# SAUSA300_2351 Zn-binding lipoprotein adcA-like protein, Staphylococcus aureus [A0A0H2XDI1]

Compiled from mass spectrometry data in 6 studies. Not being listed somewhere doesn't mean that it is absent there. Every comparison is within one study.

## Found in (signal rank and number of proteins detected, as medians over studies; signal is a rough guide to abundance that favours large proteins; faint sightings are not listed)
  cultured cells	no. 830 of 1400 (6 studies, 140 to 980)

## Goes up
  Staphylococcus aureus JE2 (MRSA) cultures grown on agar; growth on bovine serum vs growth on BHI: 2x (n=5)
  Staphylococcus aureus JE2 (MRSA) cultures grown on agar; growth in milk vs growth on BHI: 20x (n=5)
  Staphylococcus aureus JE2 (MRSA) cultures grown on agar; growth in milk vs growth on bovine serum: 10x (n=5)

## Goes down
  Staphylococcus aureus USA300 Lac (JE2) cells; 6 µM L15 (5 h) vs DMSO: 2.1x (n=4)
  Staphylococcus aureus USA300 JE2 cultures in BHI broth; cefazolin (16 µg/mL) vs untreated: 1.7x (n=3)